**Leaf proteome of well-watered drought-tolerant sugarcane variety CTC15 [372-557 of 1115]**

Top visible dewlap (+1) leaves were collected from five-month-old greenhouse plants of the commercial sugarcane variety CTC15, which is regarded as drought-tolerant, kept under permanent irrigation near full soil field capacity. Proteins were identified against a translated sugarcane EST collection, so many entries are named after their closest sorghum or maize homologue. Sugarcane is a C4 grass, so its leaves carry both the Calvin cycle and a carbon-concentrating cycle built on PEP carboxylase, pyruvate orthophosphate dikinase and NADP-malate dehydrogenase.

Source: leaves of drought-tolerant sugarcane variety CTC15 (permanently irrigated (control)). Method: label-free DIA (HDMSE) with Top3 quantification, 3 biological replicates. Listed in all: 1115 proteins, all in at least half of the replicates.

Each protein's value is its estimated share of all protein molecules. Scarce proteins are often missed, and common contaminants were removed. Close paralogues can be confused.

| rank | id | protein | matched species | amount (%) | detected in |
| --- | --- | --- | --- | --- | --- |
| 372 | SCEQLR1092B06 | rubredoxin family expressed |  | 0.067 | 3/3 |
| 373 | SCEQLR1091D05 | 60s ribosomal protein l5-1 |  | 0.067 | 3/3 |
| 374 | SCCCCL3004H02.b | proliferation-associated protein 2g4 |  | 0.067 | 3/3 |
| 375 | SCEPLB1041G09 | proteasome subunit alpha type 1 |  | 0.067 | 3/3 |
| 376 | SCJLLR1054C12 | 40s ribosomal protein s24 |  | 0.067 | 3/3 |
| 377 | SCCCLR1065F10 | ubiquitin-conjugating enzyme spm2 |  | 0.066 | 3/3 |
| 378 | SCCCCL4011D12 | pyruvate decarboxylase |  | 0.066 | 2/3 |
| 379 | SCSGFL1081H08 | succinyl- ligase alpha-chain 2 |  | 0.066 | 3/3 |
| 380 | SCCCLB1001H03 | unknown | Zea mays | 0.066 | 3/3 |
| 381 | SCJLLR1054F05 | dnak-type molecular chaperone |  | 0.066 | 3/3 |
| 382 | SCEQLR1091F06 | sorbitol dehydrogenase |  | 0.065 | 3/3 |
| 383 | SCSGRT2062D07 | loc100280824 precursor |  | 0.065 | 3/3 |
| 384 | SCEZAD1080A04 | glycerate dehydrogenase-like |  | 0.065 | 3/3 |
| 385 | SCEQRT2099G01 | probable l-ascorbate peroxidase chloroplastic-like isoform 1 |  | 0.065 | 3/3 |
| 386 | SCCCCL3002B06.b | isochorismate synthase 1 |  | 0.065 | 3/3 |
| 387 | SCCCLR1048G12 | proteasome subunit beta type 2 |  | 0.064 | 3/3 |
| 388 | SCEZLR1031E02 | rna recognition motif family expressed |  | 0.064 | 3/3 |
| 389 | SCRFLR2034G09 | triosephosphate cytosolic |  | 0.064 | 2/3 |
| 390 | SCEZLR1031G02 | chlorophyll a-b binding protein 6a |  | 0.064 | 2/3 |
| 391 | SCSBAD1054F04 | hypothetical protein SORBIDRAFT_06g017130 | Sorghum bicolor | 0.064 | 3/3 |
| 392 | SCAGLR2011H07 | thioredoxin-like 4 |  | 0.063 | 3/3 |
| 393 | SCACLR1132D10 | calcium sensing receptor |  | 0.063 | 3/3 |
| 394 | SCCCCL3080C04 | 60s ribosomal protein l6-like isoform 1 |  | 0.063 | 3/3 |
| 395 | SCCCRZ1002E05 | pyruvate cytosolic isozyme |  | 0.063 | 3/3 |
| 396 | SCCCRZ2C03E03 | wound stress protein precursor |  | 0.063 | 3/3 |
| 397 | SCRLLR1038C12 | allene oxide cyclase 4 |  | 0.063 | 3/3 |
| 398 | SCCCLR1001A05 | sucrose synthase |  | 0.063 | 3/3 |
| 399 | SCCCLR1C01G03 | adp-ribosylation expressed |  | 0.062 | 3/3 |
| 400 | SCCCRZ2001A04 | 2-hydroxy-3-oxopropionate reductase |  | 0.062 | 3/3 |
| 401 | SCJFRZ2033G02 | plastid-lipid associated protein 3 |  | 0.062 | 3/3 |
| 402 | SCCCRT1001H04 | auxin-induced protein pcnt115 |  | 0.062 | 3/3 |
| 403 | SCRURT2013B06 | 30s ribosomal protein s13 |  | 0.062 | 3/3 |
| 404 | SCBGLR1002D03 | proteasome subunit beta type 1 |  | 0.062 | 3/3 |
| 405 | SCQSST1036C05 | hypothetical protein SORBIDRAFT_01g046560 | Sorghum bicolor | 0.062 | 3/3 |
| 406 | SCBFRZ2017C12 | zeaxanthin epoxidase |  | 0.061 | 3/3 |
| 407 | SCCCLR1078H05 | metal-dependent hydrolase-like protein |  | 0.061 | 3/3 |
| 408 | SCEQRT1028C03 | pathogenesis-related protein 1 |  | 0.061 | 3/3 |
| 409 | SCCCLR2004E03 | 60s ribosomal protein l23 |  | 0.061 | 2/3 |
| 410 | SCQSST3114G03 | shikimate kinase family protein |  | 0.061 | 3/3 |
| 411 | SCCCLR1069B04 | glycyl-trna synthetase-like protein |  | 0.061 | 3/3 |
| 412 | SCEZAD1C01C10 | fkbp-type peptidyl-prolyl cis-trans isomerase 4 |  | 0.061 | 3/3 |
| 413 | SCCCCL7037A10 | loc100282411 precursor |  | 0.061 | 3/3 |
| 414 | SCEPRZ3046G10 | fha domain containing protein |  | 0.061 | 2/3 |
| 415 | SCJLRZ1027C05 | dna-damage inducible protein |  | 0.061 | 3/3 |
| 416 | SCEZHR1084D12 | glycine cleavage h-protein |  | 0.06 | 3/3 |
| 417 | SCCCLR1C10C03 | eukaryotic translation initiation factor 3 subunit 1 35kda |  | 0.06 | 3/3 |
| 418 | SCCCLR1024G01 | low quality protein: alanyl-trna synthetase-like |  | 0.06 | 3/3 |
| 419 | SCCCLR2C02D02 | macrophage migration inhibitory factor |  | 0.06 | 2/3 |
| 420 | SCCCRT1001G12 | bacterial-induced peroxidase precursor |  | 0.059 | 3/3 |
| 421 | SCJFRZ2027C07 | aspartic proteinase |  | 0.059 | 3/3 |
| 422 | SCBFSD1037F06 | rieske domain containing expressed |  | 0.059 | 3/3 |
| 423 | SCQSLR1018D04 | proteasome subunit alpha type 2 |  | 0.059 | 3/3 |
| 424 | SCCCLR1079F10 | chloroplast inner envelope expressed |  | 0.059 | 3/3 |
| 425 | SCCCCL4009B07 | villin-2-like isoform 1 |  | 0.059 | 3/3 |
| 426 | SCCCLR1048F06 | phospholipid transfer protein 1 |  | 0.059 | 3/3 |
| 427 | SCCCLR2001G06 | peptidyl-prolyl cis-trans isomerase |  | 0.058 | 3/3 |
| 428 | SCEZRZ1012F05 | methylenetetrahydrofolate expressed |  | 0.058 | 3/3 |
| 429 | SCCCCL3120C04 | superoxide dismutase 2 |  | 0.058 | 2/3 |
| 430 | SCCCCL7C03F06 | isocitrate dehydrogenase |  | 0.058 | 3/3 |
| 431 | SCQSAM2100C08 | protein mago nashi |  | 0.058 | 2/3 |
| 432 | SCUTLR1058B04 | dihydrolipoyllysine-residue succinyltransferase component of 2-oxoglutarate dehydrogenase complex |  | 0.058 | 3/3 |
| 433 | SCJLLR1054C07 | mitochondrial-processing peptidase beta subunit |  | 0.058 | 3/3 |
| 434 | SCEPRZ1008G07 | hypothetical protein SORBIDRAFT_04g007950 | Sorghum bicolor | 0.058 | 3/3 |
| 435 | SCSFAD1111G01 |  |  | 0.058 | 3/3 |
| 436 | SCCCLR2002G02 | d-3-phosphoglycerate dehydrogenase |  | 0.057 | 3/3 |
| 437 | SCVPLR2027C10 | tcp-1 cpn60 chaperonin family protein |  | 0.057 | 3/3 |
| 438 | SCRFLR1012E06 |  |  | 0.057 | 3/3 |
| 439 | SCSBST3096E12 | sucrose phosphate phosphatase |  | 0.057 | 3/3 |
| 440 | SCUTRZ2023F12 | atp gtp-binding protein |  | 0.057 | 3/3 |
| 441 | SCCCCL3002A09.b | alanine aminotransferase |  | 0.057 | 3/3 |
| 442 | SCAGLR1021B05 | alpha- -glucan protein synthase |  | 0.056 | 3/3 |
| 443 | SCRFLR2034C11 | membrane steroid-binding protein 1 |  | 0.056 | 3/3 |
| 444 | SCCCLR1065F02 | aconitate cytoplasmic |  | 0.056 | 3/3 |
| 445 | SCCCCL4014B10 | presequence protease chloroplastic mitochondrial-like isoform 1 |  | 0.056 | 3/3 |
| 446 | SCSFSB1106D06 | nadp-dependent oxidoreductase p2 |  | 0.056 | 3/3 |
| 447 | SCCCLR1024E06 | protein tolb-like |  | 0.056 | 3/3 |
| 448 | SCCCLR2C02D03 | ru large subunit-binding protein subunit alpha |  | 0.056 | 3/3 |
| 449 | SCCCRZ3004D03 | alpha-galactosidase precursor |  | 0.056 | 3/3 |
| 450 | SCJLLR1101G05 | hmgi y protein |  | 0.056 | 3/3 |
| 451 | SCCCLR1070G02 | nuclear transport factor 2 |  | 0.055 | 2/3 |
| 452 | SCCCLR1048D07 | phenylalanine ammonia-lyase |  | 0.055 | 3/3 |
| 453 | SCCCCL3003D04.b | elongation factor 2 |  | 0.055 | 3/3 |
| 454 | SCCCRZ1002B03 | tpa: class iii peroxidase 39 precursor |  | 0.055 | 2/3 |
| 455 | SCSGRT2066A01 | fumarylacetoacetate hydrolase |  | 0.055 | 3/3 |
| 456 | SCJFLR1013A09 | cysteine proteinase 1 precursor |  | 0.055 | 3/3 |
| 457 | SCCCCL3080H11 | catalase isozyme b |  | 0.055 | 3/3 |
| 458 | SCQGLR1062B09 | gibberellin receptor gid1l2 |  | 0.055 | 3/3 |
| 459 | SCAGLR1043E06 | phospholipase d alpha 1 |  | 0.055 | 3/3 |
| 460 | SCQGLR1062G06 | ferredoxin-dependent glutamate chloroplast precursor |  | 0.055 | 3/3 |
| 461 | SCACSB1035E05 | 50s ribosomal protein l2 |  | 0.054 | 3/3 |
| 462 | SCCCLB1025C04 | nascent polypeptide-associated complex alpha subunit-like protein |  | 0.054 | 3/3 |
| 463 | SCBGSD2053C08 | abscisic stress ripening protein 2 |  | 0.054 | 3/3 |
| 464 | SCCCCL4017A09 | nadp-specific isocitrate dehydrogenase |  | 0.054 | 3/3 |
| 465 | SCJFRZ1007A10 | betaine aldehyde dehydrogenase |  | 0.054 | 3/3 |
| 466 | SCJLRZ1027G11 | in2-1 protein |  | 0.053 | 3/3 |
| 467 | SCCCLR1001B04 | alpha 1 subunit of 20s proteasome |  | 0.053 | 3/3 |
| 468 | SCMCRT2104E07 |  |  | 0.053 | 3/3 |
| 469 | SCCCLR2001E04 | huntingtin-interacting protein k-like |  | 0.053 | 3/3 |
| 470 | SCCCCL3001B04.b | prolyl-trna synthetase -like |  | 0.053 | 3/3 |
| 471 | SCVPLR1049C03 | methylmalonate semi-aldehyde dehydrogenase |  | 0.053 | 3/3 |
| 472 | SCRULB1060G07 | prli-interacting factor l-like |  | 0.053 | 3/3 |
| 473 | SCEZLB1010E07 | nadh ubiquinone oxidoreductase b22-like subunit |  | 0.053 | 2/3 |
| 474 | SCEZLR1031E05 | 50s ribosomal protein l5 |  | 0.053 | 3/3 |
| 475 | SCCCLR2C01H02 | endo- -beta-d-glucanase precursor |  | 0.052 | 3/3 |
| 476 | SCCCLR1075B02 | ras-related protein ric1 |  | 0.052 | 3/3 |
| 477 | SCCCRZ1004B05 | topless-related protein 1-like |  | 0.052 | 3/3 |
| 478 | SCJFRZ2029D10 | pyruvate cytosolic isozyme |  | 0.052 | 3/3 |
| 479 | SCEPRZ3047F05 | dihydrolipoamide s-acetyltransferase1 |  | 0.052 | 3/3 |
| 480 | SCEQAM1036A06 | sucrose-phosphate synthase |  | 0.052 | 3/3 |
| 481 | SCSFAM1075C08 | tgf-beta receptor-interacting protein 1 |  | 0.051 | 2/3 |
| 482 | SCSFLV1045B05 | nadh dehydrogenase i subunit n |  | 0.051 | 3/3 |
| 483 | SCCCLR1001H01 | 40s ribosomal protein s18 |  | 0.051 | 3/3 |
| 484 | SCCCLR1066H09 | alcohol dehydrogenase class 3 |  | 0.051 | 3/3 |
| 485 | SCVPRT2074E05 | auxin-induced protein pcnt115 |  | 0.051 | 3/3 |
| 486 | SCCCLR1024H08 | hypothetical protein SORBIDRAFT_08g008400 | Sorghum bicolor | 0.051 | 3/3 |
| 487 | SCCCCL4013H06 | coproporphyrinogen iii oxidase |  | 0.05 | 3/3 |
| 488 | SCCCLR1001B11 | pyridoxin biosynthesis protein er1 |  | 0.05 | 3/3 |
| 489 | SCCCCL3120D10.b | catalase- expressed |  | 0.05 | 3/3 |
| 490 | SCQSRT2031D12 | beta- -glucanase precursor |  | 0.05 | 3/3 |
| 491 | SCJLRZ1021F11 | 50s ribosomal protein l18 |  | 0.05 | 3/3 |
| 492 | SCSFAD1070E12 | fructose- -bisphosphatase |  | 0.05 | 3/3 |
| 493 | SCAGAM2018H09 | rhodanese-like domain containing protein |  | 0.05 | 3/3 |
| 494 | SCCCCL4002E12 | methyl binding domain106 |  | 0.05 | 3/3 |
| 495 | SCEZLB1010A03 | spermidine synthase 1 |  | 0.05 | 3/3 |
| 496 | SCCCLR1079B06 | cytosolic phosphoglycerate kinase 1 |  | 0.049 | 3/3 |
| 497 | SCCCLR1C02E07 | 60s ribosomal protein l22-2 |  | 0.049 | 3/3 |
| 498 | SCEPLB1044F03 | vacuolar atp synthase subunit d 1 |  | 0.049 | 3/3 |
| 499 | SCMCSD2060D07 | hypothetical protein SORBIDRAFT_03g042600 | Sorghum bicolor | 0.048 | 3/3 |
| 500 | SCSFAD1069H10 |  |  | 0.048 | 3/3 |
| 501 | SCAGLR1043F02 | 70kda heat shock protein |  | 0.048 | 3/3 |
| 502 | SCCCLR1001E03 | apx4 - peroxisomal ascorbate peroxidase |  | 0.048 | 3/3 |
| 503 | SCJFRZ2010D05 | proteasome subunit alpha type 7 |  | 0.048 | 3/3 |
| 504 | SCCCLR2001G07 | histone h2a |  | 0.048 | 2/3 |
| 505 | SCJFRT1007H07 | af271894_1 lipoxygenase |  | 0.047 | 3/3 |
| 506 | SCCCLR1022A05 | mitochondrial-processing peptidase alpha subunit |  | 0.047 | 3/3 |
| 507 | SCCCLR1077E10 | macrophage migration inhibitory factor |  | 0.047 | 2/3 |
| 508 | SCCCCL4013G04 | heat shock 70 kda protein 4 |  | 0.047 | 3/3 |
| 509 | SCJLRZ1019E11 | uncharacterized protein LOC100273241 | Zea mays | 0.047 | 3/3 |
| 510 | SCEPAM1015F11 | n-acetyl-gamma-glutamyl-phosphate reductase |  | 0.047 | 3/3 |
| 511 | SCRFLR2038F04 | heat shock 70 kda protein 4 |  | 0.047 | 3/3 |
| 512 | SCBGHR1061C01 | nucleoside diphosphate kinase 4 |  | 0.047 | 3/3 |
| 513 | SCBFLR1083E01 | glycosyl hydrolases family 38 expressed |  | 0.046 | 3/3 |
| 514 | SCBGSD1049A12 | serine--glyoxylate aminotransferase |  | 0.046 | 3/3 |
| 515 | SCQGLR2025B12 | photosystem i reaction center subunit chloroplast expressed |  | 0.046 | 3/3 |
| 516 | SCSGRT2062C02 | thioredoxin m-type |  | 0.046 | 3/3 |
| 517 | SCCCCL3120B01 | fructokinase-2 |  | 0.046 | 3/3 |
| 518 | SCCCLB1024B11 | diaminopimelate decarboxylase |  | 0.046 | 3/3 |
| 519 | SCAGSD1040B11 | jasmonate-induced protein |  | 0.046 | 3/3 |
| 520 | SCEQLR1050G05 | elongation factor 1-beta |  | 0.046 | 3/3 |
| 521 | SCQGLR1086B07 | selenium binding protein |  | 0.045 | 3/3 |
| 522 | SCCCRZ1003A03 | heat shock 70 kda protein |  | 0.045 | 3/3 |
| 523 | SCACSD2018E08 | stem 28 kda glycoprotein precursor |  | 0.045 | 3/3 |
| 524 | SCVPLB1020D03 | peroxidase 12 precursor |  | 0.045 | 3/3 |
| 525 | SCEPAM2055H02 | legumin-like protein |  | 0.045 | 3/3 |
| 526 | SCVPCL6043F04 | fumarylacetoacetate hydrolase domain-containing protein 1 |  | 0.045 | 3/3 |
| 527 | SCCCLR2002F10 | histidine triad nucleotide binding protein |  | 0.045 | 3/3 |
| 528 | SCAGLR1021C06 | 40s ribosomal protein s11 |  | 0.045 | 3/3 |
| 529 | SCCCSD1092C06 | copper chaperone |  | 0.045 | 2/3 |
| 530 | SCMCST3167F07 | atp-dependent clp protease proteolytic subunit |  | 0.045 | 3/3 |
| 531 | SCJFRT2059G11 | histidinol dehydrogenase |  | 0.044 | 3/3 |
| 532 | SCACSB1035D12 | thylakoid lumen protein |  | 0.044 | 3/3 |
| 533 | SCBFRZ2017H08 | 50s ribosomal protein l13 |  | 0.044 | 3/3 |
| 534 | SCCCLR1C04G09 | nadp-specific isocitrate dehydrogenase |  | 0.044 | 3/3 |
| 535 | SCCCRZ2002F04 |  |  | 0.044 | 3/3 |
| 536 | SCCCRZ1003F06 | 3-isopropylmalate dehydratase large subunit |  | 0.044 | 3/3 |
| 537 | SCQSST3114C09 | peroxidase 2 precursor |  | 0.044 | 3/3 |
| 538 | SCJLFL4100F04 | ferredoxin- chloroplastic-like |  | 0.044 | 3/3 |
| 539 | SCVPCL6041E09 | leukotriene a-4 hydrolase |  | 0.044 | 3/3 |
| 540 | SCCCCL4002H01 | 26s proteasome non-atpase regulatory subunit 4 |  | 0.044 | 3/3 |
| 541 | SCRLSD2011E04 | malate cytoplasmic |  | 0.044 | 3/3 |
| 542 | SCCCLR1070A12 | dihydrolipoyllysine-residue succinyltransferase component of 2-oxoglutarate dehydrogenase complex |  | 0.044 | 3/3 |
| 543 | SCCCLR1068D10 | endoplasmin precursor |  | 0.044 | 3/3 |
| 544 | SCACSD1015D03 | hypothetical protein SORBIDRAFT_04g037030 | Sorghum bicolor | 0.044 | 3/3 |
| 545 | SCCCLR1065D09 | phosphoribulokinase uridine kinase-like |  | 0.043 | 3/3 |
| 546 | SCAGLR1043F11 | ribosomal protein rps20 |  | 0.043 | 3/3 |
| 547 | SCBGLR1023B04 | udp-sulfoquinovose synthase |  | 0.043 | 3/3 |
| 548 | SCCCLR1048G02 | leucyl-trna synthetase |  | 0.043 | 2/3 |
| 549 | SCEZLR1052E12 | uncharacterized protein LOC100279462 | Zea mays | 0.043 | 3/3 |
| 550 | SCCCLR1024E10 | ketol-acid reductoisomerase |  | 0.043 | 3/3 |
| 551 | SCBGLR1117C08 | regulator of ribonuclease activity a |  | 0.043 | 2/3 |
| 552 | SCAGLR2011E07 | transcription factor btf3 |  | 0.043 | 3/3 |
| 553 | SCCCLR1072G10 | 60s ribosomal protein l30 |  | 0.043 | 3/3 |
| 554 | SCSGST1069F09 | gibberellin receptor gid1l2 |  | 0.043 | 3/3 |
| 555 | SCVPRT2079H06 | glucose-6-phosphate dehydrogenase |  | 0.043 | 3/3 |
| 556 | SCCCCL3003D06.b |  |  | 0.043 | 3/3 |
| 557 | SCRLSB1041E06 | nadh-plastoquinone oxidoreductase subunit i |  | 0.043 | 2/3 |